== Topors (RING-type E3 ubiquitin transferase), Rattus norvegicus ==

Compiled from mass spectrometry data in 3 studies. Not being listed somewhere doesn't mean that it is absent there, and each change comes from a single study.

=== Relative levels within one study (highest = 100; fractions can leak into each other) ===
• fractions of INS-1E cells: nucleus 100, whole 8, membranes 7

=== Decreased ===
• thapsigargin 200 nM (16 h) vs untreated, in rat INS-1E insulinoma cells: 1.7x (n=2)
• thapsigargin 200 nM (24 h) vs untreated, in rat INS-1E insulinoma cells: 1.8x (n=2)

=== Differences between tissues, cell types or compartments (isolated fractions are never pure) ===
• nucleus vs total lysate, in Rattus norvegicus INS-1E cells: 11x higher (n=3)

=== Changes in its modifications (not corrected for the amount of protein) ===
• S911 and/or S913 phosphorylation (D3ZZE0): hyperosmotic stress vs untreated, in differentiated rat L6 myotubes: 2x higher (n=3)